## NDUFB9 – NADH dehydrogenase [ubiquinone] 1 beta subcomplex subunit 9 in Homo sapiens (entries 1 to 233 of 932)

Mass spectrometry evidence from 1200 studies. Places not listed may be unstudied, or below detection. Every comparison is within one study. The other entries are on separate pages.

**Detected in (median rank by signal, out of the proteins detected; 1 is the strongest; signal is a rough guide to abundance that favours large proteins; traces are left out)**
  right atrial appendage  rank 160 of 3900 (1 study)
  prostate tumor orthograft (Homo sapiens with Mus musculus)  rank 160 of 3000 (1 study)
  left ventricle  rank 220 of 5000 (5 studies, 110 to 280)
  soleus muscle  rank 250 of 4700 (2 studies, 76 to 420)
  occipital artery  rank 240 of 4200 (1 study)
  right ventricle myocardium  rank 200 of 2600 (1 study)
  bile duct  rank 270 of 4600 (1 study)
  left atrium  rank 320 of 5300 (1 study)
  interventricular septum  rank 330 of 5400 (1 study)
  perirhinal cortex  rank 330 of 4900 (1 study)
  NBL-S cells  rank 300 of 3900 (1 study)
  right atrium  rank 360 of 5200 (2 studies, 320 to 410)
  temporal artery  rank 350 of 4200 (1 study)
  sensorimotor cortex  rank 310 of 3200 (1 study)
  heart left ventricle  rank 300 of 3100 (5 studies, 160 to 460)
  heart  rank 290 of 2400 (6 studies, 140 to 790)
  left atrial appendage  rank 300 of 2200 (1 study)
  QH cells  rank 380 of 3500 (1 study)
  middle temporal gyrus  rank 370 of 3200 (1 study)
  type 2 skeletal muscle fibers  rank 290 of 1900 (1 study)
  myocardium  rank 370 of 2800 (1 study)
  left ventricle myocardium  rank 360 of 2700 (3 studies, 74 to 380)
  entorhinal cortex  rank 490 of 4800 (1 study)
  jejunal enterocytes  rank 560 of 6200 (1 study)
  NCI-H660 cells  rank 700 of 9500 (1 study)
  skeletal muscle myotubes  rank 490 of 3600 (1 study)
  type 1 skeletal muscle fibers  rank 360 of 1900 (1 study)
  OVSAHO cells  rank 590 of 5000 (1 study)
  skin tumor  rank 680 of 6500 (1 study)
  skeletal muscle  rank 390 of 2100 (17 studies, middle half 370 to 470)
  CA1 region of hippocampus  rank 620 of 5300 (1 study)
  cerebellar cortex  rank 330 of 1500 (1 study)
  OV231 cells  rank 730 of 7200 (1 study)
  muscle-tendon tissue  rank 470 of 3000 (1 study)
  Merkel cell carcinoma xenograft tumor (Homo sapiens with Mus musculus)  rank 920 of 11000 (1 study)
  amygdala  rank 370 of 1700 (1 study)
  NUGC-4 cells  rank 440 of 2300 (1 study)
  NLF cells  rank 570 of 3600 (1 study)
  skeletal muscle fibers  rank 440 of 2200 (7 studies, 200 to 990)
  cardiac organoids  rank 690 of 5200 (2 studies, 590 to 790)
  jejunal mucosa  rank 770 of 6400 (1 study)
  prefrontal cortex  rank 690 of 5000 (2 studies, 470 to 910)
  induced hepatocytes  rank 760 of 5900 (1 study)
  cultured adipocytes  rank 770 of 6000 (1 study)
  substantia nigra  rank 570 of 3200 (4 studies, 450 to 860)
  primary hepatocytes  rank 710 of 4900 (3 studies, 600 to 730)
  premotor cortex  rank 620 of 3700 (1 study)
  temporal cortex  rank 720 of 4800 (2 studies, 710 to 730)
  cerebral cortex  rank 790 of 5500 (5 studies, 500 to 2800)
  kidney cortex  rank 730 of 4600 (2 studies, 580 to 880)
  HMC3 cells  rank 970 of 8100 (2 studies, 860 to 1100)
  mobilized peripheral blood CD34+ cells  rank 990 of 8300 (1 study)
  hippocampus  rank 710 of 4100 (4 studies, 630 to 1200)
  telencephalic organoids  rank 850 of 5900 (1 study)
  BE(2)-C cells  rank 820 of 5400 (2 studies, 800 to 850)
  prostate cancer organoids  rank 950 of 7100 (1 study)
  dorsolateral prefrontal cortex  rank 600 of 2800 (1 study)
  VL-17A cells  rank 890 of 6100 (1 study)
  teratoma  rank 670 of 3400 (1 study)
  MEG-01 cells  rank 980 of 7300 (2 studies, 940 to 1000)
  iPSC-derived cardiomyocytes  rank 900 of 6000 (7 studies, 180 to 2600)
  gingival epithelial cells  rank 390 of 1100 (1 study)
  A2780 cells  rank 1000 of 7300 (3 studies, 730 to 1400)
  neurons  rank 910 of 5800 (1 study)
  iPSC-derived endothelial cells  rank 1000 of 6700 (1 study)
  cholangiocytes  rank 1100 of 7500 (1 study)
  occipital cortex  rank 770 of 3800 (1 study)
  leukemic stem/progenitor cells  rank 1100 of 7800 (1 study)
  ES-2 cells  rank 870 of 4800 (1 study)
  microglia  rank 1100 of 7200 (1 study)
  diffuse intrinsic pontine glioma cells  rank 640 of 2600 (1 study)
  bladder cancer cell lines  rank 880 of 4900 (1 study)
  CD4+ T cells  rank 1100 of 7700 (3 studies, 1000 to 2400)
  high-grade glioma  rank 870 of 4600 (1 study)
  prostate cancer cells  rank 1100 of 7100 (3 studies, 320 to 1700)
  PSN1 cells  rank 1200 of 8900 (1 study)
  BT40 cells  rank 890 of 4600 (1 study)
  tonsil  rank 920 of 5000 (1 study)
  terminal ileum  rank 510 of 1500 (1 study)
  retina  rank 850 of 4100 (2 studies, 480 to 1200)
  HEK293T cells (Homo sapiens with Severe acute respiratory syndrome coronavirus 2)  rank 960 of 5200 (1 study)
  parietal cortex  rank 810 of 3700 (1 study)
  brain organoids (Homo sapiens with Oropouche virus)  rank 970 of 5200 (1 study)
  amniotic fluid cells  rank 700 of 2700 (1 study)
  organotypic epidermis  rank 1100 of 6700 (1 study)
  glioblastoma primary cells  rank 760 of 3200 (1 study)
  SK-N-BE(2)-C cells  rank 930 of 4700 (1 study)
  colon goblet cells  rank 1100 of 6800 (1 study)
  duodenum  rank 490 of 1300 (2 studies, 440 to 540)
  kidney  rank 750 of 3100 (8 studies, middle half 530 to 960)
  exocrine pancreas  rank 1000 of 5800 (2 studies, 780 to 1300)
  double-positive cells  rank 1000 of 5800 (1 study)
  kidney tubulointerstitium  rank 1100 of 6800 (1 study)
  lung endothelial cells  rank 1300 of 8500 (1 study)
  skin organoid epidermis  rank 1200 of 7100 (1 study)
  PEO1 cells  rank 1100 of 6300 (1 study)
  LS174T cells  rank 1100 of 6000 (1 study)
  MKN45 cells  rank 700 of 2400 (1 study)
  CuFi-5 cells  rank 860 of 3700 (1 study)
  CD8+ CAR-T cells  rank 1100 of 6400 (1 study)
  proximal colon  rank 560 of 1600 (1 study)
  JHOC-5 cells  rank 1200 of 6900 (2 studies, 750 to 1600)
  jejunal enteroids  rank 1200 of 6700 (1 study)
  MUTZ-3 cells  rank 930 of 4200 (1 study)
  distal colon  rank 570 of 1600 (1 study)
  temporal lobe  rank 890 of 3800 (1 study)
  bronchoalveolar lavage fluid  rank 1000 of 4600 (1 study)
  SW620 cells  rank 1200 of 6500 (5 studies, 540 to 3700)
  IMR-32 cells  rank 830 of 3200 (1 study)
  hippocampal graft (Homo sapiens with Mus musculus)  rank 1300 of 7600 (1 study)
  aortic endothelial cells  rank 1400 of 8600 (1 study)
  HSC-6 cells  rank 850 of 3200 (1 study)
  kidney endothelial cells  rank 1400 of 8500 (1 study)
  frontal cortex  rank 910 of 3700 (5 studies, 780 to 1800)
  peripheral blood AML blasts  rank 1100 of 5500 (1 study)
  craniopharyngioma  rank 920 of 3600 (1 study)
  SK-MEL-239 cells  rank 1100 of 4700 (1 study)
  memory T cells  rank 1100 of 5500 (1 study)
  IGROV1 cells  rank 1100 of 5200 (1 study)
  HEK293 Flp-In cells  rank 1400 of 8400 (1 study)
  OVCAR-3 cells  rank 1300 of 7300 (3 studies, 1100 to 1900)
  cerebellum  rank 960 of 3700 (5 studies, 460 to 1600)
  transplanted colon organoids  rank 1100 of 4700 (1 study)
  T-REx-293 cells  rank 1300 of 7100 (2 studies, 700 to 2000)
  AMO-1 cells  rank 1000 of 3900 (2 studies, 920 to 1100)
  KMS-34 cells  rank 1100 of 4700 (1 study)
  AML cells  rank 1200 of 5800 (4 studies, 730 to 3400)
  brain endothelial cells  rank 1500 of 8500 (1 study)
  brain  rank 1100 of 4700 (5 studies, 970 to 1300)
  anterior lens capsule  rank 1200 of 5500 (1 study)
  DKFZ-BT66 cells  rank 1200 of 5700 (1 study)
  liver endothelial cells  rank 1500 of 8400 (1 study)
  white matter  rank 920 of 3100 (4 studies, 460 to 1100)
  osteoblasts  rank 1400 of 7100 (1 study)
  patient-derived glioblastoma cells  rank 1100 of 4100 (1 study)
  LNCaP cells  rank 1300 of 6100 (6 studies, 570 to 1800)
  H1299 cells  rank 1400 of 7300 (3 studies, 1400 to 1900)
  lung adenocarcinoma cells  rank 1400 of 7100 (2 studies, 800 to 2100)
  QBI-293 cells  rank 1400 of 7000 (1 study)
  esophageal epithelium  rank 850 of 2500 (1 study)
  CD4+CCR6+ T cells  rank 1200 of 5000 (1 study)
  SK-N-BE(2) cells  rank 1400 of 6600 (2 studies, 940 to 1800)
  iPSC-derived microglia  rank 1200 of 4800 (4 studies, 820 to 2000)
  iPSC-derived neurons  rank 1400 of 6800 (6 studies, 1200 to 4400)
  AML blasts  rank 1300 of 5800 (2 studies)
  RPMI-8226 cells  rank 1200 of 4900 (3 studies, 800 to 1800)
  cardiac endothelial cells  rank 1600 of 8400 (1 study)
  hepatocytes  rank 1000 of 3500 (7 studies, 780 to 2100)
  pericytes (Homo sapiens with Severe acute respiratory syndrome coronavirus 2)  rank 1400 of 6500 (1 study)
  sputum  rank 880 of 2600 (1 study)
  KM12C cells  rank 1400 of 6800 (1 study)
  glioblastoma cells  rank 1400 of 6400 (5 studies, 1300 to 2900)
  PeTa cells  rank 1100 of 3700 (1 study)
  SaOS-2 cells  rank 1300 of 5400 (2 studies, 420 to 2200)
  naive T cells  rank 1300 of 5400 (1 study)
  iPSC-derived astrocytes  rank 1500 of 6900 (3 studies, 1400 to 2200)
  KURAMOCHI cells  rank 1300 of 5100 (1 study)
  peripheral blood leukocytes  rank 1100 of 4100 (1 study)
  pericytes  rank 1400 of 6500 (1 study)
  HepaRG cells  rank 840 of 2200 (2 studies, 800 to 880)
  DKFZ-BT40 cells  rank 1300 of 5600 (1 study)
  hepatocyte spheroids  rank 1000 of 3200 (3 studies, 810 to 1500)
  MV4-11 cells  rank 1400 of 6300 (6 studies, 800 to 2500)
  colorectal tumor  rank 1200 of 4000 (3 studies, 1100 to 1800)
  intestinal organoid monolayers (Homo sapiens with microbial community)  rank 1500 of 6300 (1 study)
  MelJuSo cells  rank 1300 of 5000 (2 studies)
  A1847 cells  rank 1200 of 4400 (1 study)
  hCMEC/D3 cells  rank 1400 of 5500 (2 studies, 1200 to 1500)
  CD8+ T cells  rank 950 of 2600 (1 study)
  A549 cells (Homo sapiens with Influenza A virus)  rank 1600 of 7100 (4 studies, 1400 to 4100)
  CD3+ T cells  rank 1000 of 3100 (1 study)
  bone marrow mesenchymal stem cells  rank 1600 of 7100 (1 study)
  alveolar type 2 epithelial cells  rank 950 of 2600 (1 study)
  pericytes (Homo sapiens with Human immunodeficiency virus 1 with Severe acute respiratory syndrome coronavirus 2)  rank 1500 of 6500 (1 study)
  HCC1937 cells  rank 1200 of 4100 (1 study)
  glioblastoma tumor  rank 1100 of 3100 (1 study)
  SCC-25 cells  rank 1100 of 3300 (1 study)
  NIH:OVCAR-3 cells  rank 1300 of 4900 (1 study)
  MD55A3 cells  rank 1700 of 7700 (1 study)
  HGEK-16 gingival keratinocytes (Homo sapiens with Aggregatibacter aphrophilus with Aggregatibacter actinomycetemcomitans)  rank 1100 of 3300 (1 study)
  peripheral blood leukemia cells  rank 1400 of 5600 (3 studies, 1200 to 1600)
  LS180 cells  rank 2000 of 11000 (1 study)
  endothelial colony forming cells  rank 1700 of 8300 (1 study)
  pancreatic cancer cells  rank 1500 of 6300 (3 studies, 1500 to 4800)
  blastocyst  rank 1500 of 5800 (1 study)
  liver  rank 1300 of 4700 (19 studies, middle half 1000 to 1600)
  valve interstitial cells  rank 1700 of 7600 (1 study)
  22Rv1 cells  rank 1400 of 5100 (8 studies, middle half 1300 to 2500)
  brainstem  rank 1200 of 4000 (1 study)
  blood outgrowth endothelial cells  rank 1800 of 8300 (1 study)
  HGEK-16 gingival keratinocytes (Homo sapiens with Aggregatibacter aphrophilus)  rank 1100 of 3300 (1 study)
  HUVEC  rank 1600 of 6500 (5 studies, 520 to 2700)
  MOLM-13 cells  rank 1400 of 4800 (4 studies, 200 to 2400)
  giant cell tumor of bone cells  rank 1600 of 7000 (1 study)
  iPSC-derived midbrain dopaminergic neurons  rank 1600 of 6800 (2 studies, 1400 to 1800)
  KM12SM cells  rank 1600 of 6700 (1 study)
  motor cortex  rank 1100 of 3000 (1 study)
  143B cells  rank 1300 of 4500 (1 study)
  HGEK-16 gingival keratinocytes (Homo sapiens with Aggregatibacter actinomycetemcomitans)  rank 1100 of 3300 (1 study)
  colon organoids  rank 1500 of 5400 (2 studies, 1100 to 1800)
  CaOV3 cells  rank 1400 of 5000 (1 study)
  DAOY cells  rank 1500 of 5900 (2 studies, 1300 to 1700)
  iPSC-derived dopaminergic neurons  rank 1900 of 8800 (1 study)
  OE33 cells  rank 1400 of 4600 (2 studies, 520 to 2200)
  monocyte-derived macrophages  rank 1400 of 5000 (8 studies, middle half 1200 to 1600)
  induced pluripotent stem cells  rank 1700 of 7200 (17 studies, middle half 1300 to 2600)
  lentoid bodies  rank 1900 of 8700 (1 study)
  cancer-associated fibroblasts  rank 1700 of 6700 (2 studies, 760 to 2500)
  rectal cancer  rank 1300 of 4000 (1 study)
  differentiated neural progenitor cells  rank 1600 of 5900 (1 study)
  placental villi (Homo sapiens with Zika virus)  rank 1100 of 3200 (1 study)
  sperm  rank 1400 of 4500 (6 studies, 830 to 2600)
  THP-1 cells (Homo sapiens with Semliki Forest virus)  rank 1400 of 4900 (1 study)
  OV81.2 cells  rank 1700 of 7200 (1 study)
  VM-Cub-1 cells  rank 1000 of 2400 (1 study)
  placental villi  rank 1200 of 3200 (1 study)
  enteroids  rank 1600 of 6300 (1 study)
  colorectal cancer organoids  rank 1600 of 6200 (3 studies, 580 to 2500)
  proximal tubular epithelial cells  rank 1600 of 6400 (1 study)
  HepG2 cells  rank 1600 of 6200 (19 studies, middle half 1100 to 2000)
  VCaP cells  rank 1600 of 6300 (2 studies, 1000 to 2300)
  coronary artery endothelial cells  rank 1400 of 4700 (3 studies, 1300 to 1900)
  HGEK-16 gingival keratinocytes  rank 1200 of 3100 (1 study)
  cardiac microtissue  rank 1200 of 3300 (1 study)
  Huh7 cells  rank 1800 of 7200 (11 studies, middle half 1400 to 2200)
  adipose-derived stem cells  rank 1200 of 3100 (1 study)
  umbilical vein endothelial cells  rank 1600 of 5600 (4 studies, 1100 to 2400)
  dermal fibroblasts  rank 1600 of 5700 (9 studies, middle half 1400 to 2100)
  SW1710 cells  rank 1100 of 2500 (1 study)
  liver sinusoidal endothelial cells  rank 1800 of 6800 (1 study)
  iPSC-derived cardiac cells  rank 1800 of 6800 (1 study)
  fibroblasts  rank 1500 of 4700 (4 studies, 1300 to 2700)
  EBC-1 cells  rank 1500 of 5000 (2 studies, 1500 to 1600)